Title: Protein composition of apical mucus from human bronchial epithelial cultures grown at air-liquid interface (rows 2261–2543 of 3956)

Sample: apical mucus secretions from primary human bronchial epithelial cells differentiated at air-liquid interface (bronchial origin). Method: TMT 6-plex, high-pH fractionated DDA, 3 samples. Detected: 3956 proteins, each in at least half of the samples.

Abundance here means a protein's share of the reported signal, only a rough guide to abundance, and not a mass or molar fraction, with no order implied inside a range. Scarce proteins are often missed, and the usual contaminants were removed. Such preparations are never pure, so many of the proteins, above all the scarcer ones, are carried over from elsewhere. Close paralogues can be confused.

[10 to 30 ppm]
symbol,known_location
A0A3Q1N2B9,
A0A3Q1NBC9,
AASDHPPT,cytoplasm and cytosol
ABCF1,cytoplasm and nucleus
ACOT13,cytoplasm and cytosol
ACYP2,
ADAM15,endomembrane system and cell junction
ADAM17,cell membrane
ADD3,cytoplasm and cytoskeleton
AFG2A,cytoplasm and mitochondrion
AGFG1,nucleus and cytoplasmic vesicle
AGPS,peroxisome
AKT1,cytoplasm and nucleus
AMIGO2,cell membrane and nucleus
ANGPTL4,secreted and extracellular space
ANOS1,cell membrane and secreted
ANTXR1,cell membrane and cell projection
AP2S1,cell membrane and membrane
APOL2,cytoplasm
APPL2,early endosome membrane and nucleus
ARAF,
ARFGAP3,cytoplasm and Golgi
ARHGAP12,
ARHGAP35,cytoplasm and cytoskeleton
ARHGEF1,cytoplasm and membrane
ARHGEF18,cytoplasm and cytoskeleton
ARL1,Golgi and membrane
ARPIN,cell projection and lamellipodium
ASAP2,cytoplasm and Golgi
ATG16L1,cytoplasm and preautophagosomal structure membrane
ATG7,cytoplasm and preautophagosomal structure
ATP5MG,mitochondrion
AUH,mitochondrion
B3GNT5,Golgi
BBS2,cell projection and cilium membrane
BCAM,cell membrane
BCAR1,cell junction and focal adhesion
BCL2L15,
BIN3,cytoplasm and cytoskeleton
BMP3,secreted
CASP3,cytoplasm
CASP7,cytoplasm and cytosol
CCAR1,cytoplasm and perinuclear region
CCDC124,cytoplasm and cytoskeleton
CCS,cytoplasm
CD58,cell membrane
CD74,cell membrane and endoplasmic reticulum
CDA,
CDK5RAP3,endoplasmic reticulum and cytoplasm
CHST15,Golgi
CLPP,mitochondrion
CNPY2,endoplasmic reticulum
COBL,cell membrane and cytoplasm
COL1A1,secreted and extracellular space
COPS5,cytoplasm and cytosol
CPNE2,cytoplasm and nucleus
CPOX,mitochondrion
CPXM2,secreted
CROCC2,
CRYAB,cytoplasm and nucleus
DAAM1,cytoplasm and cytoskeleton
DAD1,endoplasmic reticulum
DAZAP1,cytoplasm and nucleus
DDX21,nucleus and nucleolus
DENND2D,cytoplasm
DFFA,cytoplasm
DHCR24,endoplasmic reticulum and Golgi
DHCR7,endoplasmic reticulum
DHRS3,membrane
DKK3,secreted
DNAJC13,early endosome and early endosome membrane
DOCK7,cell projection and axon
DPEP2,membrane
DRG2,nucleus and cytoplasm
DST,cytoplasm and cytoskeleton
DTX3L,cytoplasm and nucleus
DUOX2,apical cell membrane and cell junction
ECE1,cell membrane
EDC4,cytoplasm and p-body
EFNB1,cell membrane and membrane raft
EIF2AK2,cytoplasm and nucleus
EIF2B4,cytoplasm and cytosol
EIF6,cytoplasm and nucleus
ELMO2,cytoplasm and cytosol
ELMO3,cytoplasm
EMC10,endoplasmic reticulum and secreted
EMC2,endoplasmic reticulum
ENTPD3,cell membrane
ERBB3,cell membrane and secreted
ETHE1,cytoplasm and nucleus
EXOC2,midbody and midbody ring
F1MLW7,
FAM98A,
FERMT1,cytoplasm and cytoskeleton
FKBP15,cytoplasm and cell projection
FKBP2,endoplasmic reticulum
FLT1,cell membrane and endosome
FTO,nucleus and cytoplasm
FUT2,Golgi
GALC,lysosome
GALNT18,Golgi
GAS6,secreted
GHITM,mitochondrion
GOLPH3,Golgi and mitochondrion
GPX2,cytoplasm and cytosol
GRPEL1,mitochondrion
GSK3B,cytoplasm and nucleus
GSTZ1,cytoplasm
GTPBP1,cytoplasm
HECTD1,
HINT3,cytoplasm and nucleus
HIP1R,cytoplasm and perinuclear region
HLA-E,cell membrane and Golgi
HMBS,cytoplasm and cytosol
HMGN1,nucleus and cytoplasm
HMGN4,nucleus
HOOK3,cytoplasm and cytoskeleton
HSD17B2,endoplasmic reticulum
IAH1,
IDH3B,mitochondrion
IFIT2,cytoplasm and endoplasmic reticulum
IFIT3,cytoplasm and mitochondrion
IFITM1,cell membrane and lysosome
IFT172,cell projection and cilium
ILDR1,cell membrane and cell junction
INPP1,
ITGB6,cell membrane and cell junction
KALRN,cytoplasm and cytoskeleton
KIAA0513,cytoplasm
KIFBP,cytoplasm and cytoskeleton
KYNU,cytoplasm and cytosol
LAMP2,lysosome and endosome membrane
LAMTOR4,lysosome
LANCL1,cytoplasm and cell membrane
LEMD2,nucleus and cytoplasm
LHPP,cytoplasm and nucleus
LNPEP,cell membrane and secreted
LPP,nucleus and cytoplasm
MAGED2,
MAGOH,nucleus and cytoplasm
MAP2K4,cytoplasm and nucleus
MAPK9,cytoplasm and nucleus
MAPKAPK3,nucleus and cytoplasm
MAPRE3,cytoplasm and cytoskeleton
MARCKSL1,cytoplasm and cytoskeleton
MARK2,cell membrane and cytoplasm
MEAK7,membrane and cytoplasm
MGLL,cytoplasm and cytosol
MIA3,endoplasmic reticulum
MICU1,mitochondrion
MME,cell membrane
MMUT,mitochondrion and cytoplasm
MPI,cytoplasm
MTM1,cytoplasm and cell membrane
MVK,cytoplasm and peroxisome
MYG1,nucleus and nucleoplasm
NAA10,cytoplasm and nucleus
NAT1,cytoplasm
NDRG3,
NDUFB10,mitochondrion
NDUFB3,mitochondrion
NDUFS2,mitochondrion
NECAP2,cytoplasmic vesicle and clathrin-coated vesicle membrane
NFKB1,cytoplasm and nucleus
NHLRC3,secreted
NME3,mitochondrion and cytoplasm
NQO2,cytoplasm
NT5C3A,cytoplasm and endoplasmic reticulum
NUDCD1,cytoplasm and nucleus
OGT,nucleus and cytoplasm
PADI1,cytoplasm
PARP9,cytoplasm and cytosol
PCDHA12,cell membrane
PCNP,nucleus
PCSK5,secreted and endomembrane system
PCYT1A,cytoplasm and cytosol
PDGFD,secreted
PDLIM4,cytoplasm and cytoskeleton
PDLIM7,cytoplasm and cytoskeleton
PDPK1,cytoplasm and nucleus
PFAS,cytoplasm
PFKFB2,
PGRMC1,microsome membrane and smooth endoplasmic reticulum membrane
PGRMC2,membrane and nucleus
PHACTR4,cytoplasm and cell projection
PLXDC2,membrane
PLXNA2,cell membrane
PPID,cytoplasm and nucleus
PPIL3,
PPM1L,membrane
PPOX,mitochondrion
PPP1R16A,cell membrane
PPP1R2,
PPP3R1,cytoplasm and cytosol
PRKAR1A,cell membrane
PSME3,nucleus and cytoplasm
PSTPIP2,cytoplasm and membrane
PTGES2,Golgi and cytoplasm
PTPRZ1,cell membrane and secreted
RAB23,cell membrane and cytoplasm
RAB3GAP1,cytoplasm and endoplasmic reticulum
RAF1,cytoplasm and cell membrane
RBM25,nucleus and cytoplasm
RDH14,
RER1,Golgi
RHOBTB3,Golgi
RIC8A,cytoplasm and cell cortex
RIGI,cytoplasm and cell projection
RMDN1,cytoplasm and cytoskeleton
RMDN3,mitochondrion and cytoplasm
RNASET2,secreted and lysosome
RPL38,cytoplasm
RPS21,cytoplasm and cytosol
RPS26,cytoplasm and cytosol
RPS27L,
SACM1L,endoplasmic reticulum and Golgi
SAMD9,cytoplasm
SAP18,nucleus and cytoplasm
SART3,nucleus and nucleoplasm
SCN4B,cell membrane
SCRIB,cell membrane and cell junction
SEMA5A,membrane
SERINC5,cell membrane and cytoplasm
SF3A3,nucleus
SHANK2,
SKIC3,cytoplasm and nucleus
SKP1,
SLC1A5,cell membrane and melanosome
SLFN5,
SMAD3,cytoplasm and nucleus
SMARCA5,nucleus and chromosome
SNRPD3,cytoplasm and cytosol
SNRPGP15,nucleus
SNU13,nucleus and nucleolus
SNX17,cytoplasm and early endosome
SNX27,early endosome membrane and cytoplasm
SORT1,Golgi and endosome membrane
SPAG6,cytoplasm and cytoskeleton
SPARC,secreted and extracellular space
SRSF5,nucleus
STX4,cell membrane and cell projection
SUGT1,cytoplasm and nucleus
SUMO3,cytoplasm and nucleus
TACC2,cytoplasm and nucleus
TAPBP,endoplasmic reticulum
TATDN1,nucleus
TBC1D2,cytoplasm and cytoplasmic vesicle
TIMM44,mitochondrion
TMEM30A,membrane and cell membrane
TMEM30B,cell membrane
TMEM33,endoplasmic reticulum and melanosome
TMX1,endoplasmic reticulum and mitochondrion
TOM1L2,
TOMM40,mitochondrion
TOR1B,endoplasmic reticulum and nucleus
TRA2B,nucleus
TRIM56,cytoplasm
TRMT10C,mitochondrion
TSNAX,cytoplasm and perinuclear region
TSPO,mitochondrion
TXLNA,
UBE2D1,cytoplasm
UBE2Q1,nucleus and cell projection
UBE3C,
UBTD2,cytoplasm
UMPS,
UPP1,
UROD,cytoplasm and cytosol
USP15,cytoplasm and nucleus
USP47,cytoplasm
VAC14,endosome membrane and microsome membrane
VEGFC,secreted
VPS26B,cytoplasm and membrane
VPS45,Golgi and endosome membrane
VWA2,secreted
WDR19,cell projection and cilium
WWP1,cytoplasm and cell membrane
WWP2,nucleus
XPOT,nucleus and cytoplasm
YBX3,cytoplasm and nucleus
YTHDF3,cytoplasm and cytosol
ZNF207,nucleus and chromosome
ZRANB2,nucleus